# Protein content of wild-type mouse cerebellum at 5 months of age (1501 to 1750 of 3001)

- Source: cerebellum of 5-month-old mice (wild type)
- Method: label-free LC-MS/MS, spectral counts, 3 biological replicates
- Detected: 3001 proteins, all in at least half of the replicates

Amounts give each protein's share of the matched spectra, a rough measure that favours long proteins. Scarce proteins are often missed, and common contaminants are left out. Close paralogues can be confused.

1501. Rpl4 – Large ribosomal subunit protein uL4 [0.015%]
1502. Dnaja3 – DnaJ homolog subfamily A member 3, mitochondrial [0.015%]
1503. Nif3l1 – NIF3-like protein 1 [0.015%]
1504. Clint1 – Clathrin interactor 1 [0.015%]
1505. Gnaz – Guanine nucleotide-binding protein G(z) subunit alpha [0.014%]
1506. Spire1 – Protein spire homolog 1 [0.014%]
1507. Prxl2b – Prostamide/prostaglandin F synthase [0.014%]
1508. Strbp – Spermatid perinuclear RNA-binding protein [0.014%]
1509. Snca – Alpha-synuclein [0.014%]
1510. Pfdn1 – Prefoldin subunit 1 [0.014%]
1511. Trappc8 – Trafficking protein particle complex 8 [0.014%]
1512. Nmt1 – Glycylpeptide N-tetradecanoyltransferase 1 [0.014%]
1513. Gnpda1 – Glucosamine-6-phosphate deaminase 1 [0.014%]
1514. Atp5if1 – ATPase inhibitor, mitochondrial [0.014%]
1515. Mindy1 – Ubiquitin carboxyl-terminal hydrolase MINDY-1 [0.014%]
1516. Rab8b – Ras-related protein Rab-8B [0.014%]
1517. Gfm1 – Elongation factor G, mitochondrial [0.014%]
1518. Micu1 – Calcium uptake protein 1, mitochondrial [0.014%]
1519. Gng13 – Guanine nucleotide-binding protein G(I)/G(S)/G(O) subunit gamma-13 [0.014%]
1520. Itgb1 – Integrin beta-1 [0.014%]
1521. Dhx30 – ATP-dependent RNA helicase DHX30 [0.014%]
1522. Atox1 – Copper transport protein ATOX1 [0.014%]
1523. Spock2 – Testican-2 [0.014%]
1524. Tsn – Translin [0.014%]
1525. Pfdn2 – Prefoldin subunit 2 [0.014%]
1526. Atxn2l – Ataxin-2-like protein [0.014%]
1527. Exog – Nuclease EXOG, mitochondrial [0.014%]
1528. Adam11 – Disintegrin and metalloproteinase domain-containing protein 11 [0.014%]
1529. Rangap1 – Ran GTPase-activating protein 1 [0.014%]
1530. Mras – Ras-related protein M-Ras [0.014%]
1531. Hdgfl3 – Hepatoma-derived growth factor-related protein 3 [0.014%]
1532. Rdh11 – Retinol dehydrogenase 11 [0.014%]
1533. Vps51 – Vacuolar protein sorting-associated protein 51 homolog [0.014%]
1534. Pnn – Pinin [0.014%]
1535. Tfrc – Transferrin receptor protein 1 [0.014%]
1536. Nup210 – Nuclear pore membrane glycoprotein 210 [0.014%]
1537. Snrpa1 – U2 small nuclear ribonucleoprotein A' [0.014%]
1538. Gyg1 – Glycogenin-1 [0.014%]
1539. Pcdh1 – Protocadherin 1 [0.014%]
1540. Umps – Uridine 5'-monophosphate synthase [0.014%]
1541. Nolc1 – Nucleolar and coiled-body phosphoprotein 1 [0.014%]
1542. Agap3 – Arf-GAP with GTPase, ANK repeat and PH domain-containing protein 3 [0.014%]
1543. Aip – AH receptor-interacting protein [0.014%]
1544. Dab2ip – Disabled homolog 2-interacting protein [0.014%]
1545. Mpc2 – Mitochondrial pyruvate carrier 2 [0.014%]
1546. Ca7 – Carbonic anhydrase 7 [0.014%]
1547. Mtdh – Protein LYRIC [0.014%]
1548. Mobp – Myelin-associated oligodendrocyte basic protein [0.014%]
1549. Enpp6 – Glycerophosphocholine cholinephosphodiesterase ENPP6 [0.014%]
1550. Stxbp3 – Syntaxin-binding protein 3 [0.014%]
1551. Psph – Phosphoserine phosphatase [0.014%]
1552. Cad – Multifunctional protein CAD [0.014%]
1553. Nop58 – Nucleolar protein 58 [0.014%]
1554. Gria3 – Glutamate receptor 3 [0.014%]
1555. Prrt2 – Proline-rich transmembrane protein 2 [0.014%]
1556. Kctd8 – BTB/POZ domain-containing protein KCTD8 [0.014%]
1557. Sord – Sorbitol dehydrogenase [0.014%]
1558. Anxa11 – Annexin A11 [0.014%]
1559. Ppfia1 – Liprin-alpha 1 [0.014%]
1560. Lsm4 – U6 snRNA-associated Sm-like protein LSm4 [0.014%]
1561. U2surp – U2 snRNP-associated SURP motif-containing protein [0.014%]
1562. Prkcd – Protein kinase C delta type [0.014%]
1563. Vps11 – Vacuolar protein sorting-associated protein 11 homolog [0.014%]
1564. Zyx – Zyxin [0.014%]
1565. Cyb5a – Cytochrome b5 [0.014%]
1566. Avl9 – Late secretory pathway protein AVL9 homolog [0.014%]
1567. Srp72 – Signal recognition particle subunit SRP72 [0.014%]
1568. Eif3g – Eukaryotic translation initiation factor 3 subunit G [0.014%]
1569. Dmac2l – ATP synthase subunit s, mitochondrial [0.014%]
1570. C1qbp – Complement component 1 Q subcomponent-binding protein, mitochondrial [0.014%]
1571. Twf2 – Twinfilin-2 [0.014%]
1572. Pcbd2 – Pterin-4-alpha-carbinolamine dehydratase 2 [0.014%]
1573. Cpne2 – Copine-2 [0.014%]
1574. Rbm8a2 – RNA-binding protein 8A [0.014%]
1575. Ppp1r9a – Neurabin-1 [0.014%]
1576. Traf3 – TNF receptor-associated factor 3 [0.014%]
1577. Folh1 – Glutamate carboxypeptidase 2 [0.014%]
1578. Eif3f – Eukaryotic translation initiation factor 3 subunit F [0.014%]
1579. Czib – CXXC motif containing zinc binding protein [0.014%]
1580. Flnb – Filamin-B [0.014%]
1581. Stoml2 – Stomatin-like protein 2, mitochondrial [0.014%]
1582. Xpo5 – Exportin-5 [0.014%]
1583. Supt5h – Transcription elongation factor SPT5 [0.014%]
1584. Arhgap44 – Rho GTPase-activating protein 44 [0.014%]
1585. Zfr – Zinc finger RNA-binding protein [0.014%]
1586. Micu3 – Calcium uptake protein 3, mitochondrial [0.014%]
1587. Iqgap1 – Ras GTPase-activating-like protein IQGAP1 [0.014%]
1588. Sgta – Small glutamine-rich tetratricopeptide repeat-containing protein alpha [0.014%]
1589. Lrrc47 – Leucine-rich repeat-containing protein 47 [0.014%]
1590. Gga1 – ADP-ribosylation factor-binding protein GGA1 [0.014%]
1591. Slc30a9 – Proton-coupled zinc antiporter SLC30A9, mitochondrial [0.014%]
1592. Coasy – Bifunctional coenzyme A synthase [0.014%]
1593. Kifbp – KIF-binding protein [0.014%]
1594. Washc2 – WASH complex subunit 2 [0.014%]
1595. Vps18 – Vacuolar protein sorting-associated protein 18 homolog [0.014%]
1596. Nln – Neurolysin, mitochondrial [0.014%]
1597. Acaca – Acetyl-CoA carboxylase 1 [0.013%]
1598. Ppt1 – Palmitoyl-protein thioesterase 1 [0.013%]
1599. Syap1 – Synapse-associated protein 1 [0.013%]
1600. Ubfd1 – Ubiquitin domain-containing protein UBFD1 [0.013%]
1601. Endog – Endonuclease G, mitochondrial [0.013%]
1602. Bpgm – Bisphosphoglycerate mutase [0.013%]
1603. Bsg – Basigin [0.013%]
1604. Eif2s2 – Eukaryotic translation initiation factor 2 subunit 2 [0.013%]
1605. Psmd8 – 26S proteasome non-ATPase regulatory subunit 8 [0.013%]
1606. Pcif1 – mRNA (2'-O-methyladenosine-N(6)-)-methyltransferase [0.013%]
1607. Rab23 – Ras-related protein Rab-23 [0.013%]
1608. Golga3 – Golgin subfamily A member 3 [0.013%]
1609. Exoc4 – Exocyst complex component 4 [0.013%]
1610. Dnajc9 – DnaJ homolog subfamily C member 9 [0.013%]
1611. Elmod1 – ELMO domain-containing protein 1 [0.013%]
1612. Mcee – Methylmalonyl-CoA epimerase, mitochondrial [0.013%]
1613. Ppp3cb – Serine/threonine-protein phosphatase 2B catalytic subunit beta isoform [0.013%]
1614. Brk1 – Protein BRICK1 [0.013%]
1615. Ank3 – Ankyrin-3 [0.013%]
1616. Mlf2 – Myeloid leukemia factor 2 [0.013%]
1617. Prrc2c – Protein PRRC2C [0.013%]
1618. Srsf11 – Serine and arginine-rich splicing factor 11 [0.013%]
1619. Rpl6 – Large ribosomal subunit protein eL6 [0.013%]
1620. Plcl1 – Inactive phospholipase C-like protein 1 [0.013%]
1621. Skt – Sickle tail protein [0.013%]
1622. Enoph1 – Enolase-phosphatase E1 [0.013%]
1623. Abhd11 – sn-1-specific diacylglycerol lipase ABHD11 [0.013%]
1624. Inpp5f – Phosphatidylinositide phosphatase SAC2 [0.013%]
1625. Ahsg – Alpha-2-HS-glycoprotein [0.013%]
1626. Plaa – Phospholipase A-2-activating protein [0.013%]
1627. Sart3 – Spliceosome associated factor 3, U4/U6 recycling protein [0.013%]
1628. Slc25a23 – Mitochondrial adenyl nucleotide antiporter SLC25A23 [0.013%]
1629. Coq6 – Ubiquinone biosynthesis monooxygenase COQ6, mitochondrial [0.013%]
1630. Pdlim5 – PDZ and LIM domain protein 5 [0.013%]
1631. Cds2 – Phosphatidate cytidylyltransferase 2 [0.013%]
1632. G3bp1 – Ras GTPase-activating protein-binding protein 1 [0.013%]
1633. Eif2a – Eukaryotic translation initiation factor 2A [0.013%]
1634. Dnmt1 – DNA (cytosine-5)-methyltransferase 1 [0.013%]
1635. Tmx4 – Thioredoxin-related transmembrane protein 4 [0.013%]
1636. Nfu1 – NFU1 iron-sulfur cluster scaffold homolog, mitochondrial [0.013%]
1637. Cep170b – Centrosomal protein of 170 kDa protein B [0.013%]
1638. Iqsec2 – IQ motif and SEC7 domain-containing protein 2 [0.013%]
1639. Scfd1 – Sec1 family domain-containing protein 1 [0.012%]
1640. Pcnp – PEST proteolytic signal-containing nuclear protein [0.012%]
1641. Mcam – Cell surface glycoprotein MUC18 [0.012%]
1642. Chmp2a – Charged multivesicular body protein 2a [0.012%]
1643. Nudt9 – ADP-ribose pyrophosphatase, mitochondrial [0.012%]
1644. Clstn1 – Calsyntenin-1 [0.012%]
1645. Rab39b – Ras-related protein Rab-39B [0.012%]
1646. Agfg1 – Arf-GAP domain and FG repeat-containing protein 1 [0.012%]
1647. Exoc3 – Exocyst complex component 3 [0.012%]
1648. Tdrkh – Tudor and KH domain-containing protein [0.012%]
1649. Hexb – Beta-hexosaminidase subunit beta [0.012%]
1650. Nans – N-acetylneuraminate-9-phosphate synthase [0.012%]
1651. Gprc5b – G-protein coupled receptor family C group 5 member B [0.012%]
1652. Emc8 – ER membrane protein complex subunit 8 [0.012%]
1653. Ggps1 – Geranylgeranyl pyrophosphate synthase [0.012%]
1654. Hsdl1 – Inactive hydroxysteroid dehydrogenase-like protein 1 [0.012%]
1655. Araf – Serine/threonine-protein kinase A-Raf [0.012%]
1656. Ggct – Gamma-glutamylcyclotransferase [0.012%]
1657. Rabgap1 – Rab GTPase-activating protein 1 [0.012%]
1658. Coro7 – Coronin-7 [0.012%]
1659. Ccdc6 – Coiled-coil domain-containing protein 6 [0.012%]
1660. Tm9sf3 – Transmembrane 9 superfamily member 3 [0.012%]
1661. Dhrs7 – Dehydrogenase/reductase SDR family member 7 [0.012%]
1662. Gdpd1 – Lysophospholipase D GDPD1 [0.012%]
1663. Mesd – LRP chaperone MESD [0.012%]
1664. Sncg – Gamma-synuclein [0.012%]
1665. Cald1 – Caldesmon 1 [0.012%]
1666. Rap2a – Ras-related protein Rap-2a [0.012%]
1667. Dag1 – Dystroglycan 1 [0.012%]
1668. Nudt3 – Diphosphoinositol polyphosphate phosphohydrolase 1 [0.012%]
1669. Npm1 – Nucleophosmin [0.012%]
1670. Osbpl8 – Oxysterol-binding protein-related protein 8 [0.012%]
1671. Nup98 – Nuclear pore complex protein Nup98-Nup96 [0.012%]
1672. Sez6l2 – Seizure 6-like protein 2 [0.012%]
1673. Arfgap2 – ADP-ribosylation factor GTPase-activating protein 2 [0.012%]
1674. Cdc5l – Cell division cycle 5-like protein [0.012%]
1675. Nherf2 – Na(+)/H(+) exchange regulatory cofactor NHE-RF2 [0.012%]
1676. Grhpr – Glyoxylate reductase/hydroxypyruvate reductase [0.012%]
1677. Banf1 – Barrier-to-autointegration factor [0.012%]
1678. Bcat2 – Branched-chain-amino-acid aminotransferase, mitochondrial [0.012%]
1679. Anxa4 – Annexin A4 [0.012%]
1680. Mtnd5 – NADH-ubiquinone oxidoreductase chain 5 [0.012%]
1681. Dock4 – Dedicator of cytokinesis protein 4 [0.012%]
1682. Pde4b – Phosphodiesterase [0.012%]
1683. Cdh2 – Cadherin-2 [0.012%]
1684. Mical3 – [F-actin]-monooxygenase MICAL3 [0.012%]
1685. Gucy1a2 – Guanylate cyclase soluble subunit alpha-2 [0.012%]
1686. Prkar1b – cAMP-dependent protein kinase type I-beta regulatory subunit [0.012%]
1687. Sec63 – Translocation protein SEC63 homolog [0.012%]
1688. Mydgf – Myeloid-derived growth factor [0.012%]
1689. Fry – Protein furry homolog [0.012%]
1690. Shank3 – SH3 and multiple ankyrin repeat domains protein 3 [0.012%]
1691. Wbp11 – WW domain-binding protein 11 [0.012%]
1692. Sgtb – Small glutamine-rich tetratricopeptide repeat-containing protein beta [0.012%]
1693. Pmpcb – Mitochondrial-processing peptidase subunit beta [0.012%]
1694. Pmm2 – Phosphomannomutase 2 [0.012%]
1695. Ech1 – Delta(3,5)-Delta(2,4)-dienoyl-CoA isomerase, mitochondrial [0.012%]
1696. Mtx3 – Metaxin [0.012%]
1697. Ttll12 – Tubulin--tyrosine ligase-like protein 12 [0.012%]
1698. Ociad1 – OCIA domain-containing protein 1 [0.012%]
1699. Gfus – GDP-L-fucose synthase [0.012%]
1700. Trappc3 – Trafficking protein particle complex subunit 3 [0.012%]
1701. Cul4a – Cullin-4A [0.012%]
1702. Abhd3 – Phospholipase ABHD3 [0.012%]
1703. Prnp – Major prion protein [0.012%]
1704. Tns3 – Tensin-3 [0.012%]
1705. Hspg2 – Basement membrane-specific heparan sulfate proteoglycan core protein [0.012%]
1706. Inpp4b – Type II inositol 3,4-bisphosphate 4-phosphatase [0.012%]
1707. Kyat1 – Kynurenine--oxoglutarate transaminase 1 [0.012%]
1708. Kng1 – Kininogen-1 [0.012%]
1709. Dclk2 – Serine/threonine-protein kinase DCLK2 [0.012%]
1710. Plcl2 – Inactive phospholipase C-like protein 2 [0.012%]
1711. Gpr37l1 – G-protein coupled receptor 37-like 1 [0.012%]
1712. Serpina1b – Alpha-1-antitrypsin 1-2 [0.012%]
1713. Icmt – Protein-S-isoprenylcysteine O-methyltransferase [0.012%]
1714. Bcap29 – B-cell receptor-associated protein 29 [0.012%]
1715. Diras2 – GTP-binding protein Di-Ras2 [0.012%]
1716. Mat2b – Methionine adenosyltransferase 2 subunit beta [0.012%]
1717. Acsl3 – Fatty acid CoA ligase Acsl3 [0.012%]
1718. Tbc1d4 – TBC1 domain family member 4 [0.012%]
1719. Itm2c – Integral membrane protein 2C [0.012%]
1720. Pnpt1 – Polyribonucleotide nucleotidyltransferase 1, mitochondrial [0.012%]
1721. Hsbp1 – Heat shock factor-binding protein 1 [0.012%]
1722. Prkaca – cAMP-dependent protein kinase catalytic subunit alpha [0.012%]
1723. Dync1i2 – Cytoplasmic dynein 1 intermediate chain 2 [0.012%]
1724. Ptgr2 – Prostaglandin reductase 2 [0.012%]
1725. Rps5 – Small ribosomal subunit protein uS7 [0.012%]
1726. Exoc7 – Exocyst complex component 7 [0.012%]
1727. Uchl5 – Ubiquitin carboxyl-terminal hydrolase isozyme L5 [0.012%]
1728. Cdk16 – Cyclin-dependent kinase 16 [0.012%]
1729. Asns – Asparagine synthetase [glutamine-hydrolyzing] [0.012%]
1730. Fgb – Fibrinogen beta chain [0.012%]
1731. Rcn2 – Reticulocalbin-2 [0.012%]
1732. Emd – Emerin [0.012%]
1733. Cpt1a – Carnitine O-palmitoyltransferase 1, liver isoform [0.012%]
1734. Sugp2 – SURP and G-patch domain-containing protein 2 [0.012%]
1735. Kif3a – Kinesin-like protein KIF3A [0.012%]
1736. Rims2 – Regulating synaptic membrane exocytosis protein 2 [0.012%]
1737. Acan – Aggrecan core protein [0.012%]
1738. Lamb2 – Laminin subunit beta-2 [0.012%]
1739. Mta1 – Metastasis-associated protein MTA1 [0.012%]
1740. Cp – Ceruloplasmin [0.012%]
1741. Spta1 – Spectrin alpha chain, erythrocytic 1 [0.011%]
1742. Lsm7 – U6 snRNA-associated Sm-like protein LSm7 [0.011%]
1743. Lman1 – Protein ERGIC-53 [0.011%]
1744. Ppif – Peptidyl-prolyl cis-trans isomerase F, mitochondrial [0.011%]
1745. Nit1 – Deaminated glutathione amidase [0.011%]
1746. Nrxn2 – Neurexin-2 [0.011%]
1747. Akap10 – A-kinase anchor protein 10, mitochondrial [0.011%]
1748. Prodh – Proline dehydrogenase 1, mitochondrial [0.011%]
1749. Ankrd29 – Ankyrin repeat domain 29 [0.011%]
1750. Capn1 – Calpain-1 catalytic subunit [0.011%]